**Protein content of skeletal muscle from Duchenne muscular dystrophy pigs after somatic gene editing (rows 1–296 of 2074)**

Duchenne muscular dystrophy is caused by loss of dystrophin, which links the fibre cytoskeleton to the surrounding matrix. Without it, muscle fibres degenerate and are repeatedly replaced. Skeletal muscle samples were taken from dystrophin-deficient pigs that had received somatic gene editing, which aims to restore a shortened but functional dystrophin in part of the fibres. Whole-tissue lysates were analysed by label-free mass spectrometry.

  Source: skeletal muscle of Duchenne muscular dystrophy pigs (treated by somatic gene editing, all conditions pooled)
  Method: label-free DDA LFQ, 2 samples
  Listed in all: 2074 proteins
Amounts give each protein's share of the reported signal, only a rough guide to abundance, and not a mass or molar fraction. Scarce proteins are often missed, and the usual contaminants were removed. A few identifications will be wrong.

| Gene or accession | Protein | Share (%) |
| --- | --- | --- |
| MYH4 | Myosin-4 | 19 |
| ACTA1 | Actin, alpha skeletal muscle | 8.1 |
| XP_020931560.1 | titin | 5.7 |
| CKM | Creatine kinase M-type | 4.6 |
| NP_999539.2 | myosin light chain 1/3, skeletal muscle isoform | 3.9 |
| ALB | Albumin | 2.9 |
| GAPDH | Glyceraldehyde-3-phosphate dehydrogenase | 2.9 |
| MYH1 | Myosin-1 | 2.7 |
| NP_001006592.1 | myosin regulatory light chain 2, skeletal muscle isoform | 2.6 |
| XP_020943663.1 | fructose-bisphosphate aldolase A isoform X4 | 2.5 |
| MYH7 | Myosin-7 | 1.8 |
| XP_005660264.1 | tropomyosin beta chain isoform X2 | 1.8 |
| ENO3 | Beta-enolase | 1.6 |
| XP_020954782.1 | pyruvate kinase PKM isoform X7 | 1.6 |
| XP_020937506.1 | troponin T, fast skeletal muscle isoform X36 | 1.2 |
| LDHA | L-lactate dehydrogenase A chain | 1.2 |
| XP_003122636.2 | glycogen phosphorylase, muscle form | 1.2 |
| XP_020931125.1 | nebulin | 1.1 |
| XP_020939594.1 | tropomyosin alpha-1 chain isoform X2 | 0.94 |
| MYH2 | Myosin-2 | 0.91 |
| XP_020921929.1 | myosin-8 isoform X1 | 0.9 |
| XP_003122540.1 | alpha-actinin-3 isoform X2 | 0.84 |
| TPI1 | Triosephosphate isomerase | 0.78 |
| CA3 | Carbonic anhydrase 3 | 0.7 |
| XP_020942626.1 | hemoglobin subunit alpha-like | 0.66 |
| XP_020941340.1 | sarcoplasmic/endoplasmic reticulum calcium ATPase 1 isoform X1 | 0.66 |
| NP_001001862.1 | troponin C, skeletal muscle | 0.65 |
| XP_020934104.1 | phosphoglycerate mutase 2 isoform X1 | 0.63 |
| XP_005657826.1 | filamin-C isoform X5 | 0.62 |
| NP_001230595.1 | alpha-actinin-2 | 0.61 |
| NP_001231582.1 | serotransferrin precursor | 0.57 |
| HBB | Hemoglobin subunit beta | 0.55 |
| XP_003127419.3 | myosin-binding protein C, fast-type | 0.51 |
| XP_005657482.2 | LIM domain-binding protein 3 | 0.5 |
| MB | Myoglobin | 0.49 |
| XP_020931561.1 | myomesin-2 | 0.48 |
| DES | Desmin | 0.48 |
| PGK1 | Phosphoglycerate kinase 1 | 0.44 |
| XP_020948346.1 | myosin-binding protein C, slow-type isoform X10 | 0.41 |
| XP_020944232.1 | calsequestrin-1 isoform X1 | 0.41 |
| NP_999540.1 | four and a half LIM domains protein 1 | 0.41 |
| AK1 | Adenylate kinase isoenzyme 1 | 0.37 |
| NP_001027530.1 | troponin I, fast skeletal muscle | 0.36 |
| GPI | Glucose-6-phosphate isomerase | 0.35 |
| XP_005670706.1 | myosin regulatory light chain 2, ventricular/cardiac muscle isoform isoform X1 | 0.34 |
| XP_020949232.1 | phosphoglucomutase-1 isoform X2 | 0.34 |
| XP_020950938.1 | alpha-enolase isoform X1 | 0.33 |
| VIM | Vimentin | 0.32 |
| XP_013836784.2 | myosin-3 | 0.32 |
| XP_001929445.4 | ATP synthase subunit beta, mitochondrial | 0.29 |
| XP_005665357.1 | myomesin-1 isoform X1 | 0.27 |
| XP_020936634.1 | tropomyosin beta chain isoform X1 | 0.26 |
| PFKM | ATP-dependent 6-phosphofructokinase, muscle type | 0.26 |
| MYOZ1 | Myozenin-1 | 0.26 |
| TPM3 | Tropomyosin alpha-3 chain | 0.25 |
| ANXA2 | Annexin A2 | 0.22 |
| XP_020946577.1 | glycerol-3-phosphate dehydrogenase | 0.21 |
| XP_020921943.1 | myosin-13 | 0.2 |
| ACTB | Actin, cytoplasmic 1 | 0.18 |
| XP_005660429.1 | alpha-1-acid glycoprotein isoform X2 | 0.18 |
| ATP5F1A | ATP synthase F(1) complex subunit alpha, mitochondrial | 0.18 |
| XP_020934123.1 |  | 0.18 |
| XP_005654459.1 | elongation factor 1-alpha 1 isoform X1 | 0.18 |
| XP_020922812.1 | collagen alpha-1(I) chain isoform X1 | 0.18 |
| TUBB | Tubulin beta chain | 0.17 |
| NP_001230836.1 | heat shock cognate 71 kDa protein | 0.17 |
| P62802 | Histone H4 | 0.17 |
| XP_020933437.1 | elongation factor 1-alpha 2 | 0.16 |
| NP_001231082.1 | malate dehydrogenase, mitochondrial | 0.15 |
| XP_005657046.1 | fructose-bisphosphate aldolase C isoform X1 | 0.15 |
| NP_001265702.1 | myosin light chain 3 | 0.14 |
| XP_020946047.1 | plectin isoform X24 | 0.14 |
| XP_020943626.1 | myosin-16-like | 0.12 |
| NP_001157479.1 | isocitrate dehydrogenase | 0.12 |
| XP_013849669.2 | neuroblast differentiation-associated protein AHNAK | 0.12 |
| XP_020931400.1 | collagen alpha-3(VI) chain | 0.11 |
| XP_013852658.1 | histone H2A type 2-C | 0.11 |
| XP_020948514.1 | myosin light chain 6B | 0.11 |
| XP_020955504.1 | histone H2B type 1-K | 0.11 |
| NP_001230248.1 | immunoglobulin lambda-like polypeptide 5 precursor | 0.11 |
| XP_020957414.1 | PDZ and LIM domain protein 5 isoform X8 | 0.11 |
| XP_003124542.3 | tripartite motif-containing protein 72 | 0.1 |
| UBA52/UBC | Ubiquitin-ribosomal protein eL40 fusion protein | 0.1 |
| XP_005659575.1 | tropomyosin alpha-1 chain isoform X7 | 0.1 |
| XP_020942363.1 | sarcalumenin isoform X3 | 0.1 |
| TNNC1 | Troponin C, slow skeletal and cardiac muscles | 0.1 |
| XP_020930148.1 | myc box-dependent-interacting protein 1 isoform X34 | 0.098 |
| HSPB1 | Heat shock protein beta-1 | 0.095 |
| NP_001302639.1 | tubulin alpha-1A chain | 0.092 |
| XP_020944105.1 | prelamin-A/C isoform X1 | 0.091 |
| ACO2 | Aconitate hydratase, mitochondrial | 0.091 |
| XP_005652426.1 | alpha-2-HS-glycoprotein | 0.09 |
| XP_003354050.1 | elongation factor 2 isoform X1 | 0.087 |
| HSP90AA1 | Heat shock protein HSP 90-alpha | 0.083 |
| NP_998993.1 | IgG heavy chain precursor | 0.082 |
| NP_001001867.1 | galectin-1 | 0.08 |
| XP_020939030.1 | obscurin isoform X26 | 0.08 |
| HPX | Hemopexin | 0.075 |
| XP_020945467.1 | protein S100-A1 isoform X2 | 0.07 |
| XP_005663322.1 | nestin | 0.068 |
| PDLIM3 | PDZ and LIM domain protein 3 | 0.068 |
| NP_001001534.1 | ryanodine receptor 1 | 0.068 |
| XP_003359596.1 | kelch-like protein 41 | 0.067 |
| XP_020923210.1 | 14-3-3 protein epsilon isoform X1 | 0.067 |
| XP_003133393.1 | ADP/ATP translocase 1 | 0.065 |
| XP_013833854.1 | serpin A3-8 | 0.065 |
| AKR1B1 | Aldo-keto reductase family 1 member B1 | 0.062 |
| XP_005672670.3 | annexin A6 | 0.062 |
| NP_001165839.1 | cysteine and glycine-rich protein 3 | 0.061 |
| PPIA | Peptidyl-prolyl cis-trans isomerase A | 0.061 |
| XP_020948035.1 | alpha-2-macroglobulin isoform X2 | 0.061 |
| NP_001230268.1 | lumican precursor | 0.061 |
| XP_020937947.1 | creatine kinase S-type, mitochondrial isoform X1 | 0.059 |
| TNNT1 | Troponin T, slow skeletal muscle | 0.058 |
| XP_020919722.1 | troponin I, slow skeletal muscle isoform X1 | 0.057 |
| NP_001072131.1 | protein DJ-1 | 0.056 |
| XP_020941477.1 | mimecan isoform X1 | 0.055 |
| GOT1 | Aspartate aminotransferase, cytoplasmic | 0.054 |
| XP_003127107.1 | heat shock protein beta-6 | 0.053 |
| XP_020937735.1 | immunoglobulin heavy variable 3-23 | 0.051 |
| CFL2 | Cofilin-2 | 0.051 |
| CRYAB | Alpha-crystallin B chain | 0.05 |
| GOT2 | Aspartate aminotransferase, mitochondrial | 0.05 |
| ATP2A2 | Sarcoplasmic/endoplasmic reticulum calcium ATPase 2 | 0.05 |
| MDH1 | Malate dehydrogenase, cytoplasmic | 0.05 |
| VCL | Vinculin | 0.05 |
| NP_001161104.2 | fructose-1,6-bisphosphatase isozyme 2 | 0.05 |
| XP_020923476.1 | eukaryotic translation initiation factor 5A-1 isoform X2 | 0.049 |
| XP_001928934.3 | C->U-editing enzyme APOBEC-2 | 0.049 |
| LDHB | L-lactate dehydrogenase B chain | 0.048 |
| XP_003132938.1 | phosphatidylethanolamine-binding protein 1 isoform X1 | 0.048 |
| HP | Haptoglobin | 0.048 |
| XP_020940050.1 | PDZ and LIM domain protein 7 isoform X11 | 0.046 |
| XP_020932204.1 | myotilin isoform X1 | 0.045 |
| XP_020946209.1 | collagen alpha-1(XIV) chain isoform X4 | 0.045 |
| ATP2A3 | Sarcoplasmic/endoplasmic reticulum calcium ATPase 3 | 0.044 |
| NP_001231345.1 | profilin-1 | 0.043 |
| NP_001163988.1 | actin, alpha cardiac muscle 1 | 0.042 |
| DCN | Decorin | 0.042 |
| XP_020951155.1 | basement membrane-specific heparan sulfate proteoglycan core protein isoform X17 | 0.041 |
| APOA1 | Apolipoprotein A-I | 0.041 |
| XP_001926664.3 | cytochrome b-c1 complex subunit 1, mitochondrial isoform X4 | 0.041 |
| CYCS | Cytochrome c | 0.04 |
| XP_003129266.2 | annexin A5 | 0.04 |
| VCP | Transitional endoplasmic reticulum ATPase | 0.039 |
| XP_020934317.1 | histone H2A.V | 0.039 |
| CS | Citrate synthase, mitochondrial | 0.038 |
| NP_001230584.1 | collagen alpha-2(I) chain precursor | 0.038 |
| XP_003133690.2 | fibronectin | 0.037 |
| XP_005655471.1 | AMP deaminase 1 isoform X3 | 0.036 |
| VDAC1 | Non-selective voltage-gated ion channel VDAC1 | 0.036 |
| FABP3 | Fatty acid-binding protein, heart | 0.035 |
| HADHA | Trifunctional enzyme subunit alpha, mitochondrial | 0.035 |
| XP_020926755.1 | collagen alpha-1(VI) chain | 0.035 |
| XP_003355931.2 | alpha-actinin-4 isoform X3 | 0.035 |
| XP_005662019.1 | 14-3-3 protein gamma | 0.034 |
| XP_020946619.1 | parvalbumin alpha isoform X2 | 0.034 |
| XP_020956357.1 | synaptopodin-2 isoform X1 | 0.034 |
| XP_020937155.1 | adenylosuccinate synthetase isozyme 1 isoform X1 | 0.033 |
| XP_013849361.2 | spectrin alpha chain, non-erythrocytic 1 | 0.031 |
| HSPA1B | Heat shock 70 kDa protein 1B | 0.031 |
| XP_005668408.1 | periostin isoform X2 | 0.031 |
| NP_001229990.1 | alpha-actinin-1 | 0.03 |
| NP_001241645.1 | 60 kDa heat shock protein, mitochondrial | 0.03 |
| XP_003124603.3 | cytochrome b-c1 complex subunit 2, mitochondrial | 0.03 |
| NP_001093400.1 | fatty acid synthase | 0.03 |
| NP_001182041.1 | protein disulfide-isomerase A3 precursor | 0.029 |
| MIF | Macrophage migration inhibitory factor | 0.029 |
| XP_003125211.1 | calmodulin | 0.029 |
| XP_020938158.1 | collagen alpha-2(VI) chain | 0.029 |
| XP_020954007.1 | synemin | 0.029 |
| NP_001231061.1 | serpin H1 precursor | 0.028 |
| NP_001231403.1 | peroxiredoxin-2 | 0.028 |
| XP_020926239.1 | microtubule-associated protein 4 isoform X15 | 0.028 |
| XP_003122400.2 | tubulin beta-4B chain | 0.027 |
| CFL1 | Cofilin-1 | 0.027 |
| NP_001231568.1 | histidine-rich glycoprotein precursor | 0.026 |
| NP_001231332.1 | electron transfer flavoprotein subunit alpha, mitochondrial | 0.026 |
| NP_001033089.1 | peptidyl-prolyl cis-trans isomerase FKBP1A | 0.026 |
| S100A6 | Protein S100-A6 | 0.026 |
| XP_020951192.1 | myomesin-3 isoform X1 | 0.025 |
| XP_005666204.1 | cytochrome c oxidase subunit 5A, mitochondrial | 0.025 |
| XP_020947197.1 | myosin-9 | 0.025 |
| XP_020938403.1 | glutathione S-transferase P-like isoform X3 | 0.025 |
| CAPZB | F-actin-capping protein subunit beta | 0.024 |
| XP_020920663.1 | ATP synthase subunit gamma, mitochondrial isoform X3 | 0.024 |
| HADH | Hydroxyacyl-coenzyme A dehydrogenase, mitochondrial | 0.024 |
| XP_005653783.1 | myosin-binding protein H isoform X1 | 0.024 |
| XP_020922086.1 | protein disulfide-isomerase | 0.024 |
| XP_001927830.4 | 78 kDa glucose-regulated protein isoform X2 | 0.024 |
| XP_020941497.1 | UTP--glucose-1-phosphate uridylyltransferase isoform X1 | 0.023 |
| XP_020954088.1 | histone H1.1 | 0.023 |
| SOD1 | Superoxide dismutase [Cu-Zn] | 0.023 |
| C3 | Complement C3 | 0.023 |
| XP_020921798.1 | rho GDP-dissociation inhibitor 1 isoform X2 | 0.023 |
| ANXA1 | Annexin A1 | 0.023 |
| XP_005662305.1 | asporin isoform X1 | 0.023 |
| XP_020922642.1 | polymerase I and transcript release factor | 0.023 |
| FH | Fumarate hydratase, mitochondrial | 0.023 |
| XP_003135523.1 | biglycan isoform X2 | 0.023 |
| NP_001231042.1 | fibrinogen beta chain precursor | 0.022 |
| XP_020942084.1 | major vault protein | 0.022 |
| XP_020955331.1 | serpin A3-8 | 0.022 |
| XP_020919682.1 | heterogeneous nuclear ribonucleoprotein K isoform X2 | 0.022 |
| NP_001182437.1 | glycogen | 0.022 |
| NP_001090924.1 | F-actin-capping protein subunit alpha-2 | 0.022 |
| SMPX | Small muscular protein | 0.021 |
| VDAC2 | Non-selective voltage-gated ion channel VDAC2 | 0.021 |
| XP_020956671.1 | WD repeat-containing protein 1 | 0.021 |
| DLD | Dihydrolipoyl dehydrogenase, mitochondrial | 0.021 |
| XP_020946119.1 | elongation factor 1-delta isoform X2 | 0.021 |
| RNH1 | Ribonuclease inhibitor | 0.021 |
| RPLP1 | Large ribosomal subunit protein P1 | 0.021 |
| XP_003357019.1 | vitamin D-binding protein | 0.021 |
| SDHA | Succinate dehydrogenase [ubiquinone] flavoprotein subunit, mitochondrial | 0.021 |
| GDI2 | Rab GDP dissociation inhibitor beta | 0.02 |
| XP_020934641.1 | heterogeneous nuclear ribonucleoproteins A2/B1 isoform X3 | 0.02 |
| XP_005668474.1 | plastin-2 | 0.02 |
| XP_020951690.1 | tubulin beta-6 chain | 0.02 |
| XP_020944416.1 | 14-3-3 protein zeta/delta isoform X1 | 0.02 |
| XP_005663515.1 | tropomodulin-4 isoform X1 | 0.02 |
| NP_001231795.1 | 60S acidic ribosomal protein P2 | 0.019 |
| NP_001191699.1 | O-acetyl-ADP-ribose deacetylase MACROD1 | 0.019 |
| XP_003125105.1 | poly(rC)-binding protein 1 | 0.019 |
| XP_005672173.1 | NADH-ubiquinone oxidoreductase 75 kDa subunit, mitochondrial | 0.019 |
| XP_020921753.1 | ATP synthase subunit d, mitochondrial isoform X2 | 0.019 |
| HSP90B1 | Endoplasmin | 0.019 |
| TXN | Thioredoxin | 0.019 |
| NP_001231453.1 | fibrinogen gamma chain precursor | 0.019 |
| TMSB4 | Thymosin beta-4 | 0.019 |
| XP_020922357.1 | muscle-related coiled-coil protein | 0.019 |
| NP_001231327.1 | pyruvate dehydrogenase E1 component subunit beta, mitochondrial | 0.018 |
| ATP5PO | ATP synthase peripheral stalk subunit OSCP, mitochondrial | 0.018 |
| XP_020945654.1 | calsequestrin-2 | 0.018 |
| RPSA | Small ribosomal subunit protein uS2 | 0.018 |
| SERPINA1 | Alpha-1-antitrypsin | 0.018 |
| XP_020954894.1 | myosin-6 isoform X2 | 0.018 |
| NME2 | Nucleoside diphosphate kinase B | 0.018 |
| MYL4 | Myosin light chain 4 | 0.018 |
| CALR | Calreticulin | 0.018 |
| NP_001335901.1 | trifunctional enzyme subunit beta, mitochondrial | 0.018 |
| XP_005660855.3 | elongation factor 1-gamma | 0.018 |
| XP_005666120.1 | heat shock protein HSP 90-beta isoform X1 | 0.017 |
| XP_003128180.1 | alpha-1B-glycoprotein | 0.017 |
| FABP4 | Fatty acid-binding protein, adipocyte | 0.017 |
| XP_020941276.1 | histone-lysine N-methyltransferase SMYD1 isoform X1 | 0.017 |
| XP_020921358.1 | talin-1 isoform X5 | 0.017 |
| NP_001034835.1 | fatty acid-binding protein, epidermal | 0.016 |
| XP_020952403.1 | peroxiredoxin-1 | 0.016 |
| XP_005662598.1 | reticulon-4 isoform X3 | 0.016 |
| XP_020940443.1 | transforming growth factor-beta-induced protein ig-h3 | 0.016 |
| NP_001258644.1 | laminin subunit gamma-1 precursor | 0.016 |
| XP_020937987.1 | myozenin-3 isoform X2 | 0.015 |
| RACK1 | Small ribosomal subunit protein RACK1 | 0.015 |
| XP_020934722.1 | 2-oxoglutarate dehydrogenase, mitochondrial isoform X3 | 0.015 |
| HMGB1 | High mobility group protein B1 | 0.015 |
| XP_003360037.3 | protein-glutamine gamma-glutamyltransferase 2 | 0.015 |
| XP_020924378.1 | kinesin-like protein KIF9 isoform X10 | 0.015 |
| NP_001137400.1 | xin actin-binding repeat-containing protein 1 | 0.015 |
| XP_020921708.1 | clathrin heavy chain 1 isoform X3 | 0.015 |
| NP_001020387.1 | histone H1.2-like protein | 0.015 |
| XP_005664555.1 | cytochrome c oxidase subunit 6B1 isoform X1 | 0.014 |
| XP_020940149.1 | thrombospondin-4 | 0.014 |
| NP_001231086.1 | peptidyl-prolyl cis-trans isomerase FKBP3 | 0.014 |
| CKB | Creatine kinase B-type | 0.014 |
| XP_005670994.1 | catechol O-methyltransferase isoform X1 | 0.014 |
| NP_001230144.1 | exportin-2 | 0.014 |
| XP_020921244.1 | succinate--CoA ligase | 0.014 |
| XP_003360292.2 | pyruvate dehydrogenase E1 component subunit alpha, somatic form, mitochondrial | 0.014 |
| XP_003124563.3 | elongation factor Tu, mitochondrial | 0.014 |
| DBI | Acyl-CoA-binding protein | 0.014 |
| XP_003126970.2 | nuclear transport factor 2 | 0.014 |
| XP_001927992.1 | lactoylglutathione lyase | 0.013 |
| XP_013836978.2 | kelch-like protein 40 | 0.013 |
| NP_001139772.1 | fascin | 0.013 |
| TNC | Tenascin | 0.013 |
| FBN1 | Fibrillin-1 | 0.013 |
| ETFB | Electron transfer flavoprotein subunit beta | 0.013 |
| RPS12 | Small ribosomal subunit protein eS12 | 0.013 |
| XP_020925256.1 | glycogenin-1 isoform X2 | 0.013 |
| XP_020954051.1 | protein NDRG2 isoform X2 | 0.013 |
| NP_999292.2 | superoxide dismutase | 0.013 |
| NP_001116561.1 | complement C4-A precursor | 0.013 |
| XP_020922018.1 | tropomodulin-1 | 0.013 |
| NP_001230363.1 | tubulin beta-2B chain | 0.013 |
| PPP1CB | Serine/threonine-protein phosphatase PP1-beta catalytic subunit | 0.013 |
| XP_020957143.1 | fibrinogen alpha chain isoform X2 | 0.013 |
| NP_001093665.1 | eukaryotic initiation factor 4A-II | 0.012 |
| XP_020929418.1 | nidogen-1 isoform X2 | 0.012 |
| XP_020924177.1 | inter-alpha-trypsin inhibitor heavy chain H4 isoform X10 | 0.012 |
| XP_020945244.1 | transgelin-2 | 0.012 |
| NP_001191212.1 | 40S ribosomal protein S4, X isoform | 0.012 |
| XP_001928370.3 | tubulin alpha-4A chain | 0.012 |
| PRDX6 | Peroxiredoxin-6 | 0.012 |
| XP_005665516.1 | cytochrome b-c1 complex subunit 6, mitochondrial isoform X1 | 0.012 |
| IDH3A | Isocitrate dehydrogenase [NAD] subunit alpha, mitochondrial | 0.012 |

Embryonic myosin-3 and neonatal myosin-8 are found among the abundant proteins, together with desmin and vimentin. This fits ongoing fibre regeneration in dystrophic muscle. Albumin and serotransferrin rank high as well, which points to a substantial plasma contribution.